Probable transcriptional regulator (PA1136) in Pseudomonas aeruginosa

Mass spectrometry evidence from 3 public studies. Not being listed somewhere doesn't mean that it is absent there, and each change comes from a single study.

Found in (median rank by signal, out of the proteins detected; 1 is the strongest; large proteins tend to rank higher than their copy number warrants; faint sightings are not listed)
* cultured cells: rank 2600 of 4100 (1 study)

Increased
* Pseudomonas aeruginosa cultured in LB medium to early stationary phase | oxaborole-resistant mutant 7 vs wild type | 1.7× (n=4)

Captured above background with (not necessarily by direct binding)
* probe-labelled, biotin-enriched proteins from Pseudomonas aeruginosa PAO1 cells | heme probe IW02 vs DMSO | 3.8× (n=4)
* probe-labelled, biotin-enriched proteins from Pseudomonas aeruginosa PAO1 cells | heme probe IW28 vs DMSO | 2.6× (n=4)